TIG (Trigger factor-like protein TIG, Chloroplastic) in Arabidopsis thaliana

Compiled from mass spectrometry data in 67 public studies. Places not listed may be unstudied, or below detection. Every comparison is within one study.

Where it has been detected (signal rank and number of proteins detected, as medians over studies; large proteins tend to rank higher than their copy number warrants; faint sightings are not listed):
- leaf epidermis (Arabidopsis thaliana with Fusarium graminearum) — no. 170 of 3600 (1 study)
- leaf epidermis — no. 180 of 3700 (1 study)
- seedling — no. 300 of 3800 (21 studies, middle half 180 to 520)
- seedling (Arabidopsis thaliana with Actinacidiphila bryophytorum) — no. 250 of 2400 (1 study)
- rosette — no. 270 of 2500 (5 studies, 160 to 760)
- leaf — no. 260 of 2100 (17 studies, middle half 170 to 400)
- seedling (Arabidopsis thaliana with Actinacidiphila cocklensis) — no. 280 of 2400 (1 study)
- whole plant — no. 390 of 4600 (5 studies, 300 to 1700)
- shoot — no. 610 of 4400 (5 studies, 280 to 1500)
- cell suspension culture — no. 2300 of 4800 (1 study)
- cultured cells — no. 2400 of 3500 (1 study)
- seed — no. 3100 of 4600 (2 studies, 840 to 5400)
- root — no. 3400 of 4800 (1 study)

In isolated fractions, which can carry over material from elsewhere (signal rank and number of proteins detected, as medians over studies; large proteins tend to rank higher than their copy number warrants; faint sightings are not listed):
- cotyledon, soluble fraction — no. 59 of 1800 (1 study)
- leaf, ammonium sulfate fraction — no. 68 of 1300 (1 study)
- leaf, chloroplasts — no. 140 of 1400 (1 study)
- leaf nuclei, nuclear extract — no. 160 of 1600 (1 study)
- chloroplasts — no. 260 of 3700 (1 study)
- leaf, membranes — no. 320 of 1500 (1 study)
- leaf, thylakoid membranes — no. 550 of 2000 (1 study)

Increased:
- seeds of Arabidopsis thaliana Col-0 | 48 h vs 26 h after imbibition | 5.1-fold (n=3)
- seeds of Arabidopsis thaliana Col-0 | 72 h vs 48 h after imbibition | 2.6-fold (n=3)
- seeds of Arabidopsis thaliana accession Col-0 | imbibed (48 h) vs after-ripened seeds, monosomal fraction | 13-fold (n=3)
- seeds of Arabidopsis thaliana accession Col-0 | imbibed (48 h) vs freshly harvested seeds, polysomal fraction | 5.6-fold (n=3)
- seeds of Arabidopsis thaliana accession Cvi-0 | imbibed (48 h) vs after-ripened seeds, monosomal fraction | 3.6-fold (n=3)
- seedlings of Arabidopsis thaliana Col-0 | clpc1 mutant vs wild type | 1.8-fold (n=3)
- whole seedlings of Arabidopsis thaliana Col-0 grown 3 days in the dark | 24 h white light vs 0 h (etiolated) | 2.8-fold (n=3)
- whole seedlings of Arabidopsis thaliana Col-0 grown 3 days in the dark | 48 h white light vs 0 h (etiolated) | 3.3-fold (n=3)
- whole seedlings of Arabidopsis thaliana Col-0 grown 3 days in the dark | 72 h white light vs 0 h (etiolated) | 3.5-fold (n=3)
- whole seedlings of Arabidopsis thaliana Col-0 grown 3 days in the dark | 96 h white light vs 0 h (etiolated) | 3.4-fold (n=3)

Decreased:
- leaves of 4-week-old Arabidopsis thaliana atg8a mutant plants complemented with pATG8:ATG8a(S) | heat stress (42 °C, 2 h) vs untreated | 1.9-fold (n=2)
- seeds of Arabidopsis thaliana accession Cvi-0 vs seeds of Arabidopsis thaliana accession Col-0 | Cvi-0 vs Col-0, imbibed seeds, monosomal fraction | 2.6-fold (n=3)
- seedlings of Arabidopsis thaliana Col-0 | 150 mM NaCl for 2 days vs untreated, in Col-0 | 1.7-fold (n=3)
- 6-day-old Arabidopsis thaliana Col-0 seedlings | lincomycin vs untreated, in Col-0 | 4.3-fold (n=3)
- 6-day-old Arabidopsis thaliana gun1-102 mutant seedlings | lincomycin vs untreated, in gun1-102 mutant | 4.8-fold (n=3)
- Arabidopsis thaliana Col-0 plants | carbon starvation vs control with carbon | 1.7-fold (n=4)
- Arabidopsis thaliana Col-0 plants | nitrogen starvation vs control with nitrogen | 3.1-fold (n=4)
- Arabidopsis thaliana plants | carbon starvation vs control with carbon, in atg5 knockout | 2.3-fold (n=4)
- Arabidopsis thaliana plants | nitrogen starvation vs control with nitrogen, in atg5 knockout | 5.5-fold (n=4); this study has 4 more such comparisons

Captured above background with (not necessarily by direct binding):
- streptavidin-enriched biotinylated proteins from aerial parts of estradiol-induced transgenic Arabidopsis thaliana plants | MKK2-TurboID pull-down vs TurboID alone | 8.2-fold (n=3)
- streptavidin pull-downs of biotinylated proteins from leaves of Arabidopsis thaliana plants | Tic22-TurboID vs no TurboID, Col-0, high light | 21-fold (n=3)
- affinity purifications from Arabidopsis thaliana seedlings | PAG1 pull-down vs untagged Col-0 control, both without ATP | quantified only in PAG1 no ATP (n=3)
- streptavidin pull-downs from 7-day-old Arabidopsis thaliana seedlings expressing TurboID-Venus-ROP6 vs streptavidin pull-downs from 7-day-old Arabidopsis thaliana seedlings expressing TurboID-YFP | TurboID-ROP6 pull-down vs TurboID-YFP alone, both mock-treated | quantified only in ROP6 mock (n=3)